Title: Arabidopsis thaliana At4g13550 (Uncharacterized protein At4g13550)

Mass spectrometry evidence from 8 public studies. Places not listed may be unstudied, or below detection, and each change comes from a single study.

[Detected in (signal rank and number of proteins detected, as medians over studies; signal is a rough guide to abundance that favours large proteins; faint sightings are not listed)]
  embryo | rank 350 of 1900 (1 study)
  whole plant | rank 3100 of 6200 (3 studies, 1900 to 6400)
  seedling | rank 2700 of 4300 (3 studies, 2000 to 3400)

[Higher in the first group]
  Arabidopsis thaliana plants | nitrogen starvation vs control with nitrogen, in atg5 knockout | 6.8-fold (n=4)
  Arabidopsis thaliana plants | nitrogen starvation vs control with nitrogen, in atg7 knockout | 2.7-fold (n=4)

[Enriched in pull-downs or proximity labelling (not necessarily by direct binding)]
  streptavidin pull-downs of biotinylated proteins from leaves of Arabidopsis thaliana plants | Tic22-TurboID vs no TurboID, Col-0, high light | quantified only in Tic22-TID Col-0 HL (n=3)